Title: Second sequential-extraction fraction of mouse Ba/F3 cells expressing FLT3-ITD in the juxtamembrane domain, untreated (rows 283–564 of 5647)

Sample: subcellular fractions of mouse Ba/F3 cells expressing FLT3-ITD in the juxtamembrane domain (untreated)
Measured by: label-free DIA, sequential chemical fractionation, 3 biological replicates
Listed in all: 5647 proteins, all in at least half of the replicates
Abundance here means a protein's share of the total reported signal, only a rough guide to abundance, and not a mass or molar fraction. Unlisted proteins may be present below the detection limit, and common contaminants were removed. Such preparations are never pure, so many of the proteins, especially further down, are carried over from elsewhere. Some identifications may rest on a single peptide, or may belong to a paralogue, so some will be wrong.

RNA 2'-O-methyltransferase FBLL1 (Fbll1): 670 ppm, usual location: nucleus and nucleolus; Barrier-to-autointegration factor (Banf1): 670 ppm, usual location: nucleus and chromosome; ELAV-like protein 1 (Elavl1): 670 ppm, usual location: cytoplasm and nucleus; Transcriptional repressor p66 alpha (Gatad2a): 660 ppm, usual location: nucleus and chromosome; CGG triplet repeat-binding protein 1 (Cggbp1): 660 ppm, usual location: nucleus; Ras GTPase-activating protein-binding protein 1 (G3bp1): 660 ppm, usual location: cytoplasm and cytosol; Sep-01: 660 ppm; ATP-dependent RNA helicase DHX15 (Dhx15): 660 ppm, usual location: nucleus and nucleolus; PHD finger-like domain-containing protein 5A (Phf5a): 650 ppm, usual location: nucleus; Putative RNA-binding protein Luc7-like 2 (Luc7l2): 650 ppm, usual location: nucleus and nucleoplasm; T-complex protein 1 subunit beta (Cct2): 650 ppm, usual location: cytoplasm; Lymphocyte antigen 6E (Ly6e): 650 ppm, usual location: cell membrane; Small ribosomal subunit protein eS24 (Rps24): 650 ppm, usual location: cytoplasm and nucleus; Ubiquitin carboxyl-terminal hydrolase 39 (Usp39): 650 ppm, usual location: nucleus; RNA-binding protein 14 (Rbm14): 640 ppm, usual location: nucleus and nucleolus; Cytoplasmic dynein 1 heavy chain 1 (Dync1h1): 640 ppm, usual location: cytoplasm and cytoskeleton; Enhancer of rudimentary homolog (Erh): 640 ppm, usual location: nucleus; GTP-binding nuclear protein Ran (Ran): 640 ppm, usual location: nucleus and cytoplasm; Small ribosomal subunit protein eS4 (Rps4x): 640 ppm, usual location: cytoplasm and nucleus; Probable ATP-dependent RNA helicase DDX6 (Ddx6): 630 ppm, usual location: cytoplasm and p-body.
Large ribosomal subunit protein eL15 (Rpl15): 630 ppm, usual location: cytoplasm; DNA mismatch repair protein Msh2 (Msh2): 630 ppm, usual location: nucleus and chromosome; Protein disulfide-isomerase A4 (Pdia4): 630 ppm, usual location: endoplasmic reticulum and melanosome; Large ribosomal subunit protein uL3 (Rpl3): 630 ppm, usual location: nucleus and nucleolus; U6 snRNA-associated Sm-like protein LSm3 (Lsm3): 630 ppm, usual location: nucleus; WD40 repeat-containing protein SMU1 (Smu1): 630 ppm, usual location: cytoplasm and nucleus; Eukaryotic translation initiation factor 3 subunit A (Eif3a): 620 ppm, usual location: cytoplasm and cytoskeleton; Importin subunit beta-1 (Kpnb1): 620 ppm, usual location: cytoplasm and nucleus; Splicing factor 3B subunit 4 (Sf3b4): 620 ppm, usual location: nucleus; Vacuolar protein sorting-associated protein 35 (Vps35): 620 ppm, usual location: cytoplasm and membrane; Heterogeneous nuclear ribonucleoprotein D-like (Hnrnpdl): 610 ppm, usual location: nucleus and cytoplasm; Large ribosomal subunit protein uL23 (Rpl23a): 610 ppm, usual location: cytoplasm and nucleus; Large ribosomal subunit protein eL28 (Rpl28): 610 ppm, usual location: cytoplasm; Spectrin beta chain, non-erythrocytic 1 (Sptbn1): 610 ppm, usual location: cytoplasm and cytoskeleton; Myosin-9 (Myh9): 610 ppm, usual location: cytoplasm and cytoskeleton; RNA-binding protein with serine-rich domain 1 (Rnps1): 610 ppm, usual location: nucleus and cytoplasm; WAS/WASL-interacting protein family member 1 (Wipf1): 610 ppm, usual location: cytoplasmic vesicle and cytoplasm; Sorting nexin-3 (Snx3): 600 ppm, usual location: early endosome and cytoplasmic vesicle; Pre-mRNA-processing-splicing factor 8 (Prpf8): 600 ppm, usual location: nucleus; Peptidyl-prolyl cis-trans isomerase NIMA-interacting 4 (Pin4): 600 ppm, usual location: nucleus and nucleolus.
Serine/threonine-protein phosphatase PP1-alpha catalytic subunit (Ppp1ca): 590 ppm, usual location: cytoplasm and nucleus; Bromodomain-containing protein 4 (Brd4): 590 ppm, usual location: nucleus and chromosome; 116 kDa U5 small nuclear ribonucleoprotein component (Eftud2): 590 ppm, usual location: nucleus; Cell division cycle and apoptosis regulator protein 1 (Ccar1): 590 ppm, usual location: cytoplasm and perinuclear region; Vacuolar protein sorting-associated protein 29 (Vps29): 580 ppm, usual location: cytoplasm and membrane; Serine/arginine repetitive matrix protein 1 (Srrm1): 580 ppm, usual location: nucleus; Cytochrome c, somatic (Cycs): 580 ppm, usual location: mitochondrion; ATP-binding cassette sub-family E member 1 (Abce1): 580 ppm, usual location: cytoplasm and mitochondrion; eIF5-mimic protein 2 (Bzw1): 580 ppm; Protein FRG1 (Frg1): 570 ppm, usual location: nucleus and cajal body; Density-regulated protein (Denr): 570 ppm, usual location: cytoplasm; Bzw2: 570 ppm; U2 snRNP-associated SURP motif-containing protein (U2surp): 570 ppm, usual location: nucleus; Histone-binding protein RBBP7 (Rbbp7): 570 ppm, usual location: nucleus; Vesicle-fusing ATPase (Nsf): 570 ppm, usual location: cytoplasm; Copine-2 (Cpne2): 570 ppm, usual location: cytoplasm and nucleus; T-complex protein 1 subunit gamma (Cct3): 570 ppm, usual location: cytoplasm; EH domain-containing protein 4 (Ehd4): 560 ppm, usual location: early endosome membrane and recycling endosome membrane; SWI/SNF complex subunit SMARCC1 (Smarcc1): 560 ppm, usual location: nucleus and cytoplasm; Splicing regulatory glutamine/lysine-rich protein 1 (Srek1): 560 ppm, usual location: nucleus.
RNA transcription, translation and transport factor protein (RTRAF): 560 ppm, usual location: nucleus and cytoplasm; F-actin-capping protein subunit beta (Capzb): 560 ppm, usual location: cytoplasm and cytoskeleton; Large ribosomal subunit protein uL29 (Rpl35): 560 ppm, usual location: cytoplasm; U5 small nuclear ribonucleoprotein 200 kDa helicase (Snrnp200): 560 ppm, usual location: nucleus; T-complex protein 1 subunit alpha (Tcp1): 560 ppm, usual location: cytoplasm and cytosol; Dedicator of cytokinesis protein 2 (Dock2): 560 ppm, usual location: endomembrane system and cytoplasm; T-complex protein 1 subunit delta (Cct4): 560 ppm, usual location: cytoplasm and melanosome; Microtubule-associated protein RP/EB family member 1 (Mapre1): 560 ppm, usual location: cytoplasm and cytoskeleton; Hexokinase-2 (Hk2): 550 ppm, usual location: mitochondrion and cytoplasm; MRG/MORF4L-binding protein (Mrgbp): 550 ppm, usual location: nucleus; Small ribosomal subunit protein eS10 (Rps10): 550 ppm, usual location: cytoplasm and nucleus; Beta-catenin-like protein 1 (Ctnnbl1): 540 ppm, usual location: nucleus; Eukaryotic translation initiation factor 3 subunit F (Eif3f): 540 ppm, usual location: cytoplasm; Actin-like protein 6A (Actl6a): 540 ppm, usual location: nucleus; Serine/threonine-protein phosphatase 2A 65 kDa regulatory subunit A alpha isoform (Ppp2r1a): 540 ppm, usual location: cytoplasm and nucleus; Signal recognition particle 9 kDa protein (Srp9): 540 ppm, usual location: cytoplasm; Ubiquitin-like FUBI-ribosomal protein eS30 fusion protein (Fau): 530 ppm, usual location: nucleus and cytoplasm; Dynein light chain 2, cytoplasmic (Dynll2): 530 ppm, usual location: cytoplasm and cytoskeleton; Serine hydroxymethyltransferase, mitochondrial (Shmt2): 530 ppm, usual location: mitochondrion and cytoplasm; Ataxin-2-like protein (Atxn2l): 530 ppm, usual location: membrane and cytoplasm.
Splicing factor 45 (Rbm17): 530 ppm, usual location: nucleus; Myb-binding protein 1A (Mybbp1a): 520 ppm, usual location: nucleus and nucleolus; T-complex protein 1 subunit epsilon (Cct5): 520 ppm, usual location: cytoplasm and cytoskeleton; Acidic leucine-rich nuclear phosphoprotein 32 family member E (Anp32e): 520 ppm, usual location: cytoplasm and nucleus; Matrin-3 (Matr3): 520 ppm, usual location: nucleus; Integrin-linked kinase-associated serine/threonine phosphatase 2C (Ilkap): 520 ppm, usual location: cytoplasm; N-acylneuraminate cytidylyltransferase (Cmas): 510 ppm, usual location: nucleus; SWI/SNF-related matrix-associated actin-dependent regulator of chromatin subfamily E member 1 (Smarce1): 510 ppm, usual location: nucleus; WD repeat-containing protein 5 (Wdr5): 510 ppm, usual location: nucleus; SERPINE1 mRNA-binding protein 1 (Serbp1): 510 ppm, usual location: cytoplasm and nucleus; Large ribosomal subunit protein eL24 (Rpl24): 510 ppm, usual location: cytoplasm; 60 kDa heat shock protein, mitochondrial (Hspd1): 510 ppm, usual location: mitochondrion; CUGBP Elav-like family member 2 (Celf2): 510 ppm, usual location: nucleus and cytoplasm; Protein Dr1 (Dr1): 500 ppm, usual location: nucleus; Structural maintenance of chromosomes protein 4 (Smc4): 500 ppm, usual location: nucleus and cytoplasm; Ubiquitin-associated protein 2-like (Ubap2l): 500 ppm, usual location: nucleus and chromosome; Stress-70 protein, mitochondrial (Hspa9): 500 ppm, usual location: mitochondrion and nucleus; Cbwd1: 500 ppm; Peroxiredoxin-5, mitochondrial (Prdx5): 490 ppm, usual location: mitochondrion and cytoplasm; Rho GTPase-activating protein 31 (Arhgap31): 490 ppm, usual location: cell projection and lamellipodium.
Serine-threonine kinase receptor-associated protein (Strap): 490 ppm, usual location: cytoplasm and nucleus; WW domain-binding protein 11 (Wbp11): 490 ppm, usual location: nucleus and cytoplasm; Vacuolar protein sorting-associated protein 26A (Vps26a): 490 ppm, usual location: cytoplasm and endosome membrane; Talin-1 (Tln1): 490 ppm, usual location: cell projection and ruffle membrane; Peptidyl-prolyl cis-trans isomerase FKBP1A (Fkbp1a): 490 ppm, usual location: cytoplasm and cytosol; RNA-binding protein 25 (Rbm25): 480 ppm, usual location: nucleus and cytoplasm; Rho guanine nucleotide exchange factor 1 (Arhgef1): 480 ppm, usual location: cytoplasm and membrane; Ran-specific GTPase-activating protein (Ranbp1): 480 ppm; Pre-mRNA-processing factor 40 homolog A (Prpf40a): 480 ppm, usual location: nucleus; Lysine-specific histone demethylase 1A (Kdm1a): 480 ppm, usual location: nucleus and chromosome; Serine/arginine-rich splicing factor 5 (Srsf5): 470 ppm, usual location: nucleus; Rho guanine nucleotide exchange factor 12 (Arhgef12): 470 ppm, usual location: cytoplasm and membrane; Nucleolar RNA helicase 2 (Ddx21): 470 ppm, usual location: nucleus and nucleolus; Wings apart-like protein homolog (Wapl): 470 ppm, usual location: nucleus and chromosome; Peptidyl-prolyl cis-trans isomerase FKBP4 (Fkbp4): 470 ppm, usual location: cytoplasm and cytosol; DNA topoisomerase 1 (Top1): 470 ppm, usual location: nucleus and nucleolus; Spectrin alpha chain, non-erythrocytic 1 (Sptan1): 470 ppm, usual location: cytoplasm and cytoskeleton; Peptidyl-prolyl cis-trans isomerase D (Ppid): 470 ppm, usual location: cytoplasm and nucleus; Eukaryotic translation initiation factor 2A (Eif2a): 470 ppm; Transketolase (Tkt): 470 ppm.
Nucleolysin TIAR (Tial1): 470 ppm, usual location: nucleus and cytoplasm; Ran GTPase-activating protein 1 (Rangap1): 460 ppm, usual location: cytoplasm and nucleus; UDP-N-acetylglucosamine--peptide N-acetylglucosaminyltransferase 110 kDa subunit (Ogt): 460 ppm, usual location: cytoplasm and nucleus; Phosphatidylethanolamine-binding protein 1 (Pebp1): 460 ppm, usual location: cytoplasm; Ubiquitin recognition factor in ER-associated degradation protein 1 (Ufd1): 460 ppm, usual location: nucleus and cytoplasm; Rho GDP-dissociation inhibitor 1 (Arhgdia): 460 ppm, usual location: cytoplasm; Coatomer subunit gamma-2 (Copg2): 460 ppm, usual location: cytoplasm and cytosol; S-phase kinase-associated protein 1 (Skp1): 460 ppm; Nuclear transcription factor Y subunit gamma (Nfyc): 450 ppm, usual location: nucleus; Eukaryotic translation initiation factor 3 subunit C (Eif3c): 450 ppm, usual location: cytoplasm; Signal recognition particle subunit SRP68 (Srp68): 450 ppm, usual location: cytoplasm and nucleus; Thymocyte nuclear protein 1 (Thyn1): 450 ppm, usual location: nucleus; Taste receptor cell protein 1 (Trcg1): 450 ppm; Eukaryotic peptide chain release factor subunit 1 (Etf1): 440 ppm, usual location: cytoplasm; Mroh6: 440 ppm; Zinc finger protein ubi-d4 (Dpf2): 440 ppm, usual location: nucleus and cytoplasm; High mobility group protein HMG-I/HMG-Y (Hmga1): 440 ppm, usual location: nucleus and chromosome; Solute carrier family 2, facilitated glucose transporter member 3 (Slc2a3): 440 ppm, usual location: cell membrane and perikaryon; Methionine aminopeptidase 2 (Metap2): 440 ppm, usual location: cytoplasm; Nucleosome assembly protein 1-like 1 (Nap1l1): 440 ppm, usual location: nucleus and cytoplasm.
Small ribosomal subunit protein uS12 (Rps23): 440 ppm, usual location: cytoplasm and cytosol; Polypyrimidine tract-binding protein 2 (Ptbp2): 440 ppm, usual location: nucleus; Eukaryotic initiation factor 4A-III (Eif4a3): 440 ppm, usual location: nucleus and cytoplasm; Importin subunit alpha-1 (Kpna2): 440 ppm, usual location: cytoplasm and nucleus; RNA-binding protein 26 (Rbm26): 430 ppm; Large ribosomal subunit protein uL6 (Rpl9): 430 ppm, usual location: cytoplasm; Dedicator of cytokinesis protein 8 (Dock8): 430 ppm, usual location: cytoplasm and cell membrane; Histone deacetylase 1 (Hdac1): 430 ppm, usual location: nucleus; Interferon regulatory factor 2-binding protein 2 (Irf2bp2): 430 ppm, usual location: cytoplasm and nucleus; Cerebellin-4 (Cbln4): 430 ppm, usual location: secreted and synapse; Nuclear cap-binding protein subunit 1 (Ncbp1): 420 ppm, usual location: nucleus and cytoplasm; Interferon-induced transmembrane protein 1 (Ifitm1): 420 ppm, usual location: cell membrane and lysosome; U5 small nuclear ribonucleoprotein 40 kDa protein (Snrnp40): 420 ppm, usual location: nucleus; Cell division cycle 5-like protein (Cdc5l): 420 ppm, usual location: nucleus and cytoplasm; SWI/SNF-related matrix-associated actin-dependent regulator of chromatin subfamily B member 1 (Smarcb1): 420 ppm, usual location: nucleus; Sister chromatid cohesion protein PDS5 homolog B (Pds5b): 420 ppm, usual location: nucleus; Ubiquitin-conjugating enzyme E2 N (Ube2n): 420 ppm, usual location: nucleus and cytoplasm; U6 snRNA-associated Sm-like protein LSm4 (Lsm4): 420 ppm, usual location: nucleus; DNA ligase 1 (Lig1): 420 ppm, usual location: nucleus; Fubp3: 410 ppm.
Large ribosomal subunit protein eL33 (Rpl35a): 410 ppm, usual location: cytoplasm; 5'-3' exoribonuclease 2 (Xrn2): 410 ppm, usual location: nucleus and nucleolus; GMP synthase [glutamine-hydrolyzing] (Gmps): 410 ppm, usual location: cytoplasm and cytosol; Protein transport protein Sec23B (Sec23b): 410 ppm, usual location: cytoplasmic vesicle and copii-coated vesicle membrane; Nuclear cap-binding protein subunit 2 (Ncbp2): 410 ppm, usual location: nucleus and cytoplasm; Small ribosomal subunit protein uS19 (Rps15): 410 ppm, usual location: cytoplasm; ADP-ribosylation factor GTPase-activating protein 2 (Arfgap2): 410 ppm, usual location: cytoplasm and Golgi; U4/U6.U5 tri-snRNP-associated protein 1 (Sart1): 410 ppm, usual location: nucleus; Replication factor C subunit 2 (Rfc2): 410 ppm, usual location: nucleus; Bifunctional polynucleotide phosphatase/kinase (Pnkp): 410 ppm, usual location: nucleus; Eukaryotic translation initiation factor 4 gamma 1 (Eif4g1): 410 ppm, usual location: cytoplasm and nucleus; Double-strand-break repair protein rad21 homolog (Rad21): 410 ppm, usual location: nucleus and chromosome; Protein FAM98B (Fam98b): 410 ppm, usual location: nucleus and cytoplasm; Actin nucleation-promoting factor WAS (Was): 410 ppm, usual location: cytoplasm and cytoskeleton; Filamin-A (Flna): 410 ppm, usual location: cytoplasm and cell cortex; Srp72: 400 ppm; Peptidyl-prolyl cis-trans isomerase FKBP2 (Fkbp2): 400 ppm, usual location: endoplasmic reticulum; Cleavage stimulation factor subunit 1 (Cstf1): 400 ppm, usual location: nucleus; Serine/arginine-rich splicing factor 6 (Srsf6): 400 ppm, usual location: nucleus; Transcription factor BTF3 (Btf3): 400 ppm, usual location: cytoplasm and nucleus.
Pre-mRNA-splicing factor 38B (Prpf38b): 400 ppm, usual location: nucleus; Caprin-1 (Caprin1): 400 ppm, usual location: cytoplasm and cytoplasmic ribonucleoprotein granule; Heterogeneous nuclear ribonucleoprotein U-like protein 2 (Hnrnpul2): 400 ppm, usual location: nucleus; Phosphoserine aminotransferase (Psat1): 400 ppm; Programmed cell death protein 10 (Pdcd10): 390 ppm, usual location: cytoplasm and Golgi; Protein LYRIC (Mtdh): 390 ppm, usual location: endoplasmic reticulum and nucleus; SWI/SNF-related matrix-associated actin-dependent regulator of chromatin subfamily A member 4 (Smarca4): 390 ppm, usual location: nucleus; 14-3-3 protein eta (Ywhah): 390 ppm, usual location: cytoplasm; Proline-serine-threonine phosphatase-interacting protein 2 (Pstpip2): 390 ppm, usual location: cytoplasm and membrane; Ribonuclease H2 subunit C (Rnaseh2c): 390 ppm, usual location: nucleus; Histone PARylation factor 1 (Hpf1): 390 ppm, usual location: chromosome and nucleus; Bromodomain-containing protein 3 (Brd3): 390 ppm, usual location: nucleus and chromosome; Multifunctional methyltransferase subunit TRM112-like protein (Trmt112): 390 ppm, usual location: nucleus and nucleoplasm; KH domain-containing RNA-binding protein QKI (Qki): 390 ppm, usual location: cytoplasm and nucleus; Arginine and glutamate-rich protein 1 (Arglu1): 390 ppm, usual location: nucleus and chromosome; Pre-mRNA-splicing factor SPF27 (Bcas2): 390 ppm, usual location: nucleus and nucleolus; PEST proteolytic signal-containing nuclear protein (Pcnp): 390 ppm, usual location: nucleus; Casein kinase II subunit alpha (Csnk2a1): 380 ppm, usual location: nucleus; Small ubiquitin-related modifier 1 (Sumo1): 380 ppm, usual location: nucleus and cytoplasm; Zinc finger CCCH domain-containing protein 15 (Zc3h15): 380 ppm, usual location: cytoplasm and nucleus.
Eukaryotic translation initiation factor 3 subunit B (Eif3b): 380 ppm, usual location: cytoplasm and stress granule; MICOS complex subunit Mic60 (Immt): 380 ppm, seen in 2 of 3, usual location: mitochondrion; Engulfment and cell motility protein 1 (Elmo1): 380 ppm, usual location: cytoplasm and cell membrane; Sec24c: 370 ppm; ATP-dependent RNA helicase A (Dhx9): 370 ppm, usual location: nucleus and nucleoplasm; Glucose-6-phosphate isomerase (Gpi): 370 ppm, usual location: cytoplasm and secreted; Regulation of nuclear pre-mRNA domain-containing protein 1B (Rprd1b): 370 ppm, usual location: nucleus; Eukaryotic translation initiation factor 3 subunit D (Eif3d): 370 ppm, usual location: cytoplasm; Cleavage stimulation factor subunit 3 (Cstf3): 370 ppm, usual location: nucleus; Ribonuclease H2 subunit A (Rnaseh2a): 370 ppm, usual location: nucleus; Eukaryotic translation initiation factor 3 subunit E (Eif3e): 370 ppm, usual location: cytoplasm and nucleus; Phenylalanine--tRNA ligase beta subunit (Farsb): 370 ppm, usual location: cytoplasm; Ras suppressor protein 1 (Rsu1): 370 ppm; NSFL1 cofactor p47 (Nsfl1c): 370 ppm, usual location: nucleus and Golgi; Replication factor C subunit 5 (Rfc5): 370 ppm, usual location: nucleus; Thioredoxin-dependent peroxide reductase, mitochondrial (Prdx3): 370 ppm, usual location: mitochondrion and cytoplasm; Rab GDP dissociation inhibitor beta (Gdi2): 360 ppm, usual location: cytoplasm and membrane; Eukaryotic translation initiation factor 3 subunit G (Eif3g): 360 ppm, usual location: cytoplasm and nucleus; Cold shock domain-containing protein E1 (Csde1): 360 ppm, usual location: cytoplasm and stress granule; Large ribosomal subunit protein eL34 (Rpl34): 360 ppm, usual location: cytoplasm and cytosol.
Ubiquitin-conjugating enzyme E2 L3 (Ube2l3): 360 ppm, usual location: nucleus and cytoplasm; Large ribosomal subunit protein eL20 (Rpl18a): 360 ppm, usual location: cytoplasm; Thyroid hormone receptor-associated protein 3 (Thrap3): 360 ppm, usual location: nucleus and nucleoplasm; Hyaluronan synthase 1 (Has1): 360 ppm, usual location: membrane; REST corepressor 1 (Rcor1): 360 ppm, usual location: nucleus; ETS-related transcription factor Elf-1 (Elf1): 360 ppm, usual location: nucleus; Large ribosomal subunit protein eL32 (Rpl32): 360 ppm, usual location: cytoplasm; Endothelial differentiation-related factor 1 (Edf1): 360 ppm, usual location: cytoplasm and nucleus; Growth factor receptor-bound protein 2 (Grb2): 350 ppm, usual location: nucleus and cytoplasm; Eukaryotic translation initiation factor 3 subunit M (Eif3m): 350 ppm, usual location: cytoplasm; General vesicular transport factor p115 (Uso1): 350 ppm, usual location: cytoplasm and cytosol; Dedicator of cytokinesis protein 10 (Dock10): 350 ppm, usual location: nucleus and cytoplasm; EH domain-containing protein 1 (Ehd1): 350 ppm, usual location: recycling endosome membrane and early endosome membrane; Ncapg: 350 ppm; U6 snRNA-associated Sm-like protein LSm2 (Lsm2): 350 ppm, usual location: nucleus; Golgi phosphoprotein 3-like (Golph3l): 350 ppm, usual location: Golgi; T-complex protein 1 subunit eta (Cct7): 350 ppm, usual location: cytoplasm; Eukaryotic translation initiation factor 3 subunit I (Eif3i): 350 ppm, usual location: cytoplasm; T-complex protein 1 subunit zeta (Cct6a): 350 ppm, usual location: cytoplasm; U4/U6 small nuclear ribonucleoprotein Prp31 (Prpf31): 340 ppm, usual location: nucleus and cajal body.
Hypoxia up-regulated protein 1 (Hyou1): 340 ppm, usual location: endoplasmic reticulum; Dynactin subunit 2 (Dctn2): 340 ppm, usual location: cytoplasm and cytoskeleton; Casein kinase II subunit beta (Csnk2b): 340 ppm, usual location: nucleus; Macrophage-capping protein (Capg): 340 ppm, usual location: nucleus and cytoplasm; Polyglutamine-binding protein 1 (Pqbp1): 340 ppm, usual location: nucleus and cytoplasmic granule; Rotatin (Rttn): 340 ppm, usual location: cytoplasm and cytoskeleton; 6-phosphogluconate dehydrogenase, decarboxylating (Pgd): 340 ppm, usual location: cytoplasm; Condensin complex subunit 1 (Ncapd2): 340 ppm, usual location: nucleus and cytoplasm; rRNA 2'-O-methyltransferase fibrillarin (Fbl): 340 ppm, usual location: nucleus and nucleolus; Glycylpeptide N-tetradecanoyltransferase 1 (Nmt1): 340 ppm, usual location: cytoplasm and cytosol; Stathmin (Stmn1): 340 ppm, usual location: cytoplasm and cytoskeleton; Myosin light polypeptide 6 (Myl6): 330 ppm; General transcription factor IIF subunit 2 (Gtf2f2): 330 ppm, usual location: nucleus; Exportin-1 (Xpo1): 330 ppm, usual location: cytoplasm and nucleus; Eukaryotic translation initiation factor 5B (Eif5b): 330 ppm, usual location: cytoplasm; NEDD8-conjugating enzyme Ubc12 (Ube2m): 330 ppm; Coronin-1C (Coro1c): 330 ppm, usual location: cell membrane and cell projection; Calcium homeostasis endoplasmic reticulum protein (Cherp): 330 ppm, usual location: cytoplasm and perinuclear region; Protein Red (Ik): 320 ppm, usual location: nucleus and nucleoplasm; Heterogeneous nuclear ribonucleoprotein H2 (Hnrnph2): 320 ppm, usual location: nucleus and nucleoplasm.
Lymphocyte-specific helicase (Hells): 320 ppm, usual location: nucleus; DNA mismatch repair protein Msh6 (Msh6): 320 ppm, usual location: nucleus and chromosome; Developmentally-regulated GTP-binding protein 1 (Drg1): 320 ppm, usual location: nucleus and cytoplasm; Histone deacetylase complex subunit SAP18 (Sap18): 320 ppm, usual location: nucleus and cytoplasm; Targeting protein for Xklp2 (Tpx2): 320 ppm, usual location: nucleus and cytoplasm; Methyl-CpG-binding domain protein 3 (Mbd3): 320 ppm, usual location: nucleus and chromosome; U6 snRNA-associated Sm-like protein LSm8 (Lsm8): 320 ppm, usual location: nucleus; Nars: 320 ppm; Core-binding factor subunit beta (Cbfb): 320 ppm, usual location: nucleus; Polymerase delta-interacting protein 3 (Poldip3): 320 ppm, usual location: nucleus and cytoplasm; MORF4 family-associated protein 1 (Mrfap1): 320 ppm, usual location: nucleus and cytoplasm; Exosome complex exonuclease RRP44 (Dis3): 320 ppm, usual location: cytoplasm and nucleus; Ribonuclease H2 subunit B (Rnaseh2b): 320 ppm, usual location: nucleus; LIM domain-containing protein 2 (Limd2): 320 ppm, usual location: cytoplasm and nucleus; Gm5483: 320 ppm; Splicing factor 3A subunit 2 (Sf3a2): 320 ppm, usual location: nucleus; Hnrnpr: 320 ppm; Glutathione S-transferase omega-1 (Gsto1): 320 ppm, usual location: cytoplasm and cytosol; Tubulin alpha-8 chain (Tuba8): 310 ppm, usual location: cytoplasm and cytoskeleton; Ferritin light chain 1 (Ftl1): 310 ppm, usual location: cytoplasm and cytoplasmic vesicle.
Nuclear inhibitor of protein phosphatase 1 (Ppp1r8): 310 ppm, usual location: nucleus; Actin, alpha skeletal muscle (Acta1): 310 ppm, usual location: cytoplasm and cytoskeleton.